# Acetylcarnitine

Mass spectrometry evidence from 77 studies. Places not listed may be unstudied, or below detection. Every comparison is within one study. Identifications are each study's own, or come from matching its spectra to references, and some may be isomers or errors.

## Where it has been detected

- blood plasma (Homo sapiens) | 10 studies
- blood serum (Mus musculus) | 5 studies
- blood serum (Homo sapiens) | 4 studies
- urine (Homo sapiens) | 4 studies
- blood plasma (Mus musculus) | 4 studies
- heart (Mus musculus) | 4 studies
- liver (Mus musculus) | 4 studies
- urine (Mus musculus) | 3 studies
- feces (Mus musculus) | 2 studies
- retina (Mus musculus) | 2 studies
- frontal cortex (Mus musculus) | 2 studies
- cultured cells (Saccharomyces cerevisiae) | 2 studies
- eggs (Aedes albopictus) | 1 study
- milk (Capra hircus) | 1 study
- embryo (Danio rerio) | 1 study
- pancreas (Homo sapiens) | 1 study
- melanoma cells (Homo sapiens) | 1 study
- sputum (Homo sapiens) | 1 study
- BeWo cells (Homo sapiens) | 1 study
- induced neurons (Homo sapiens) | 1 study
- muscle (Homo sapiens) | 1 study
- cerebrospinal fluid (Homo sapiens) | 1 study
- 8988T cells (Homo sapiens) | 1 study
- BT-474 cells (Homo sapiens) | 1 study
- midbrain organoids (Homo sapiens) | 1 study
- A549 cells (Homo sapiens) | 1 study
- A549 cells (Homo sapiens with Rickettsia parkeri) | 1 study
- KURAMOCHI cells (Homo sapiens) | 1 study
- xenograft tumor (Homo sapiens with Mus musculus) | 1 study
- pulmonary artery smooth muscle cells (Homo sapiens) | 1 study
- HT-1080 cells (Homo sapiens) | 1 study
- HEK293 cells (Homo sapiens) | 1 study
- glioblastoma neurospheres (Mus musculus) | 1 study
- placenta (Mus musculus) | 1 study
- cecal contents (Mus musculus) | 1 study
- cecal contents (Mus musculus with Bacteroides thetaiotaomicron with Collinsella aerofaciens with Eubacterium rectale with Parabacteroides distasonis with Edwardsiella tarda) | 1 study
- cecal contents (Mus musculus with Bacteroides thetaiotaomicron with Collinsella aerofaciens with Eubacterium rectale with Parabacteroides distasonis with Edwardsiella tarda with Clostridium sporogenes) | 1 study
- cecal contents (Mus musculus with Bacteroides thetaiotaomicron) | 1 study
- cecal contents (Mus musculus with Clostridium sporogenes) | 1 study
- feces (Mus musculus with Bacteroides thetaiotaomicron with Collinsella aerofaciens with Eubacterium rectale with Parabacteroides distasonis with Edwardsiella tarda) | 1 study
- feces (Mus musculus with Bacteroides thetaiotaomicron with Collinsella aerofaciens with Eubacterium rectale with Parabacteroides distasonis with Edwardsiella tarda with Clostridium sporogenes) | 1 study
- feces (Mus musculus with Bacteroides thetaiotaomicron) | 1 study
- feces (Mus musculus with Clostridium sporogenes) | 1 study
- blood serum (Mus musculus with Anaerostipes sp.) | 1 study
- blood serum (Mus musculus with Citrobacter portucalensis) | 1 study
- urine (Mus musculus with Bacteroides thetaiotaomicron with Collinsella aerofaciens with Eubacterium rectale with Parabacteroides distasonis with Edwardsiella tarda) | 1 study
- urine (Mus musculus with Bacteroides thetaiotaomicron with Collinsella aerofaciens with Eubacterium rectale with Parabacteroides distasonis with Edwardsiella tarda with Clostridium sporogenes) | 1 study
- urine (Mus musculus with Bacteroides thetaiotaomicron) | 1 study
- urine (Mus musculus with Clostridium sporogenes) | 1 study
- urine (Mus musculus with Anaerostipes sp.) | 1 study
- urine (Mus musculus with Citrobacter portucalensis) | 1 study
- cecal contents (Mus musculus with Citrobacter portucalensis) | 1 study
- feces (Mus musculus with Anaerostipes sp.) | 1 study
- feces (Mus musculus with Citrobacter portucalensis) | 1 study
- hematopoietic stem and progenitor cells (Mus musculus) | 1 study
- tumor-infiltrating neutrophils (Mus musculus) | 1 study
- lung airways (Mus musculus) | 1 study
- HY19636 cells (Mus musculus) | 1 study
- cecum (Mus musculus) | 1 study
- extraocular muscle (Mus musculus) | 1 study
- quadriceps muscle (Mus musculus) | 1 study
- cortex (Mus musculus) | 1 study
- hippocampus (Mus musculus) | 1 study
- brain (Mus musculus) | 1 study
- extensor digitorum longus muscle (Mus musculus) | 1 study
- soleus muscle (Mus musculus) | 1 study
- MPNST cell lines (Mus musculus) | 1 study
- astrocytes (Mus musculus) | 1 study
- CD8+ T cells (Mus musculus) | 1 study
- amniotic fluid (Rattus norvegicus) | 1 study
- blood plasma (Rattus norvegicus) | 1 study
- blood plasma (Tamiasciurus hudsonicus) | 1 study

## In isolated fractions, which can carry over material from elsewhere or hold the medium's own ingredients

- cultured cells, ethyl acetate extract of culture broth (Escherichia coli) | 1 study
- BeWo cells, culture medium (Homo sapiens) | 1 study

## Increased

- immediately after race walking vs before exercise — serum of male student race walkers — 1.9x (n=19)
- 15 h methionine removal vs 0 h (methionine-supplemented) — met6 knockout Saccharomyces cerevisiae CEN.PK cells — 1.6x (n=3)
- 5 nM rotenone vs vehicle (DMSO) — whole zebrafish embryos at 48 h post-fertilization — 2.3x (n=3)
- 40 uM Fasnall vs vehicle (DMSO) — whole zebrafish embryos at 48 h post-fertilization — 2x (n=3)
- Bacteroides thetaiotaomicron mono-colonization vs germ-free — feces of adult male Swiss Webster mice — 1.6x (n=4)
- anoxia (0.1% O2) vs normoxia (21% O2) — human HCT-116 colorectal cancer cells, aqueous-phase metabolite extract — 1.9x (n=10)
- anoxia (0.1% O2) vs hypoxia (2% O2) — human HCT-116 colorectal cancer cells, aqueous-phase metabolite extract — 2.2x (n=10)
- Fasnall (15 min) vs control — liver of adult female NSG mice — 1.9x (n=3)
- Fasnall (1 h) vs control — liver of adult female NSG mice — 2.7x (n=3)
- Fasnall (6 h) vs control — liver of adult female NSG mice — 3x (n=3)

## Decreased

- 1 mM dimethyl-alpha-ketoglutarate vs vehicle (methyl acetate) — human 8988T pancreatic cancer cells — 4.1x (n=3)
- high-fat diet for 10 weeks vs chow diet, both in adult mice — blood plasma of male C57BL/6 mice — 1.6x (n=10)
- five-member bacterial community vs germ-free — cecal contents of adult male Swiss Webster mice — 1.7x (n=9)
- conventional microbiota vs germ-free — cecal contents of adult male Swiss Webster mice — 32x (n=3)
- six-member bacterial community vs germ-free — cecal contents of adult male Swiss Webster mice — 22x (n=9)
- 2 h after SAM withdrawal vs 0 h — SAM1 SAM2 double-knockout Saccharomyces cerevisiae cells (CEN.PK) — 2.8x (n=3)
- six-member bacterial community vs germ-free — feces of adult male Swiss Webster mice — 2.5x (n=3)
- conventional microbiota vs germ-free — feces of adult male Swiss Webster mice — 5.5x (n=3)
- Clostridium sporogenes mono-colonization vs germ-free — feces of adult male Swiss Webster mice — 1.6x (n=4)
- Citrobacter portucalensis mono-colonization vs germ-free — feces of adult male Swiss Webster mice — 3.8x (n=8)
- CHCHD10 S59L/+ knock-in vs wild type — heart of symptomatic mice — 3.8x (n=12)
- olaparib-resistant (T320) vs drug-naive parental, both off drug — human Kuramochi ovarian cancer cells adapted to 320 uM olaparib vs human Kuramochi ovarian cancer cells, drug-naive parental — 3.8x (n=3)